**mdk-1, cyclin-dependent kinase, Neurospora crassa**

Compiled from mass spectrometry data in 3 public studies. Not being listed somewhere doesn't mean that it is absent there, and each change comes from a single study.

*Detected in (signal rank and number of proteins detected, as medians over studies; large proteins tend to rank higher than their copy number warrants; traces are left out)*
• conidia	rank 1100 of 3600 (1 study)
• mycelium	rank 1200 of 3600 (1 study)
• cultured cells	rank 1500 of 3200 (2 studies, 1300 to 1600)